Proteins co-purifying with GFP-Sgt1 versus GFP alone in Saccharomyces cerevisiae at 30 °C

Sgt1 is an essential co-chaperone of Hsp90 in yeast. It was first found as a partner of Skp1, the adaptor of SCF ubiquitin ligases, and it links chaperone-assisted folding with proteasomal degradation. Yeast cells expressing GFP-tagged Sgt1, or GFP alone as a control, were grown at 30 °C. The tagged protein was then captured from lysates with anti-GFP beads, and the bound proteins were quantified with isobaric tags.

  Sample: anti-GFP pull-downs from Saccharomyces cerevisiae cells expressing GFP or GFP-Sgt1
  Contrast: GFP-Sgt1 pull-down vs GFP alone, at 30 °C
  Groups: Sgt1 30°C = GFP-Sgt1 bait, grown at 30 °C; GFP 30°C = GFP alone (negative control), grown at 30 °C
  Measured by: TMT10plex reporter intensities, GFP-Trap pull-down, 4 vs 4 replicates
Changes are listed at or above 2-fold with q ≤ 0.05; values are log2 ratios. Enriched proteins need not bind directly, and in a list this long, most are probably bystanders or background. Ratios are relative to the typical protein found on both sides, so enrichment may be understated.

Of 1461 proteins tested, 158 were enriched.

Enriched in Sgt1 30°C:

| gene | log2 fold change | same direction in |
| --- | --- | --- |
| PPT1 | +3.1 | 4/4 |
| SKP2 | +2.9 | 4/4 |
| HRT3 | +2.9 | 4/4 |
| UFO1 | +2.9 | 4/4 |
| YDR131C | +2.8 | 4/4 |
| HSC82 | +2.7 | 4/4 |
| MET30 | +2.6 | 4/4 |
| DAS1 | +2.5 | 4/4 |
| CHA1 | +2.5 | 4/4 |
| MDM30 | +2.5 | 4/4 |
| SKP1 | +2.5 | 4/4 |
| CDC34 | +2.5 | 4/4 |
| FAP7 | +2.3 | 2/2 |
| CDC4 | +2.2 | 4/4 |
| DMA1 | +2.2 | 4/4 |
| RCY1 | +2.1 | 4/4 |
| EBP2 | +2.0 | 4/4 |
| RPN12 | +1.9 | 4/4 |
| MIL1 | +1.9 | 4/4 |
| SSF1 | +1.9 | 2/2 |
| NET1 | +1.9 | 4/4 |
| ASF1 | +1.9 | 4/4 |
| RAV2 | +1.8 | 4/4 |
| BOP2 | +1.8 | 4/4 |
| STI1 | +1.8 | 4/4 |
| SIP2 | +1.8 | 4/4 |
| PRE10 | +1.8 | 4/4 |
| ESC2 | +1.8 | 4/4 |
| SUB2 | +1.8 | 4/4 |
| DMA2 | +1.7 | 4/4 |
| RTT106 | +1.7 | 4/4 |
| AMN1 | +1.7 | 4/4 |
| IRC5 | +1.7 | 4/4 |
| HSP82 | +1.6 | 4/4 |
| FYV8 | +1.6 | 4/4 |
| SRP1 | +1.6 | 4/4 |
| FUN30 | +1.6 | 4/4 |
| YLR352W | +1.6 | 4/4 |
| AVL9 | +1.6 | 4/4 |
| HGH1 | +1.6 | 4/4 |
| SSF2 | +1.6 | 4/4 |
| PSY4 | +1.5 | 4/4 |
| SSA1 | +1.5 | 4/4 |
| UFD4 | +1.5 | 4/4 |
| SEC2 | +1.5 | 4/4 |
| NMD2 | +1.5 | 4/4 |
| NPA3 | +1.5 | 4/4 |
| RBS1 | +1.5 | 2/2 |
| LAG2 | +1.5 | 4/4 |
| FCP1 | +1.5 | 4/4 |
| YGR122W | +1.5 | 2/2 |
| FPR4 | +1.5 | 4/4 |
| MCX1 | +1.5 | 4/4 |
| RNA1 | +1.5 | 4/4 |
| APL1 | +1.5 | 4/4 |
| YPD1 | +1.5 | 2/2 |
| SPL2 | +1.5 | 4/4 |
| PCT1 | +1.5 | 4/4 |
| UCC1 | +1.4 | 4/4 |
| TIF1 | +1.4 | 4/4 |
| ATG13 | +1.4 | 2/2 |
| SPP381 | +1.4 | 4/4 |
| DBP5 | +1.4 | 4/4 |
| EFM3 | +1.4 | 2/2 |
| SUP45 | +1.4 | 4/4 |
| ARP8 | +1.4 | 4/4 |
| STE5 | +1.4 | 2/2 |
| SEC7 | +1.4 | 4/4 |
| AHA1 | +1.4 | 4/4 |
| GLE1 | +1.4 | 2/2 |
| YCS4 | +1.4 | 4/4 |
| RAD5 | +1.4 | 2/2 |
| PSY2 | +1.3 | 4/4 |
| KAP122 | +1.3 | 4/4 |
| IRR1 | +1.3 | 4/4 |
| GEA2 | +1.3 | 4/4 |
| NOP15 | +1.3 | 2/2 |
| ALR1 | +1.3 | 4/4 |
| VMA8 | +1.3 | 2/2 |
| MCM3 | +1.3 | 4/4 |
| DOM34 | +1.3 | 2/2 |
| SSA2 | +1.3 | 4/4 |
| FAF1 | +1.3 | 4/4 |
| TRP4 | +1.3 | 4/4 |
| CDC15 | +1.2 | 4/4 |
| MGM1 | +1.2 | 2/2 |
| SPA2 | +1.2 | 4/4 |
| STE20 | +1.2 | 4/4 |
| SPB1 | +1.2 | 4/4 |
| CCT8 | +1.2 | 4/4 |
| LOS1 | +1.2 | 4/4 |
| MFB1 | +1.2 | 4/4 |
| YPR089W | +1.2 | 4/4 |
| MET18 | +1.2 | 4/4 |
| COG3 | +1.2 | 4/4 |
| SRC1 | +1.2 | 4/4 |
| CRM1 | +1.2 | 4/4 |
| USO1 | +1.2 | 4/4 |
| RGT1 | +1.2 | 4/4 |
| MAD2 | +1.2 | 2/2 |
| ECM29 | +1.2 | 4/4 |
| PCL6 | +1.2 | 4/4 |
| GIR2 | +1.2 | 4/4 |
| TOF2 | +1.2 | 4/4 |
| GAL83 | +1.2 | 4/4 |
| DHH1 | +1.2 | 4/4 |
| SST2 | +1.2 | 4/4 |
| RPN13 | +1.2 | 4/4 |
| RRP3 | +1.2 | 4/4 |
| LYS12 | +1.2 | 4/4 |
| YPK1 | +1.2 | 4/4 |
| COG4 | +1.2 | 4/4 |
| NMD5 | +1.1 | 4/4 |
| SPT6 | +1.1 | 4/4 |
| IML2 | +1.1 | 4/4 |
| CEX1 | +1.1 | 4/4 |
| BEM3 | +1.1 | 4/4 |
| RGD2 | +1.1 | 4/4 |
| CDC53 | +1.1 | 4/4 |
| CPR6 | +1.1 | 4/4 |
| SAP185 | +1.1 | 4/4 |
| MCM6 | +1.1 | 4/4 |
| DIG1 | +1.1 | 4/4 |
| CUZ1 | +1.1 | 4/4 |
| EFM1 | +1.1 | 4/4 |
| BRN1 | +1.1 | 2/2 |
| CUB1 | +1.1 | 4/4 |
| STU1 | +1.1 | 4/4 |
| ETT1 | +1.1 | 4/4 |
| PSK2 | +1.1 | 4/4 |
| ENV11 | +1.1 | 4/4 |
| RSA3 | +1.1 | 4/4 |
| YAP1802 | +1.1 | 2/2 |
| YRB2 | +1.1 | 2/2 |
| CHK1 | +1.1 | 2/2 |
| TAH11 | +1.1 | 4/4 |
| SXM1 | +1.1 | 4/4 |
| PDR5 | +1.1 | 4/4 |
| SPT15 | +1.1 | 4/4 |
| KAP114 | +1.1 | 4/4 |
| CCT5 | +1.1 | 4/4 |
| KAP95 | +1.1 | 4/4 |
| STE11 | +1.1 | 2/2 |
| NHA1 | +1.1 | 2/2 |
| GCD6 | +1.1 | 4/4 |
| COG8 | +1.0 | 4/4 |
| CLA4 | +1.0 | 2/2 |
| SCY1 | +1.0 | 4/4 |
| NUP188 | +1.0 | 4/4 |
| RPN6 | +1.0 | 4/4 |
| NAB3 | +1.0 | 4/4 |
| REG1 | +1.0 | 4/4 |
| SEC15 | +1.0 | 4/4 |
| REP1 | +1.0 | 4/4 |
| MCM2 | +1.0 | 2/2 |
| RGD1 | +1.0 | 4/4 |
| NUP120 | +1.0 | 4/4 |
| UBX5 | +1.0 | 4/4 |

Many of the top enriched proteins belong to SCF ubiquitin ligases: Skp1, the E2 Cdc34, and F-box proteins such as Skp2, Hrt3, Ufo1, Met30, Cdc4 and Das1. The Hsp90 Hsc82, its co-chaperone Sti1 and the Hsp70 Ssa2 are also enriched, as are the proteasome subunits Rpn12 and Pre10. These values show enrichment over a GFP-only pull-down, not amounts in the cell.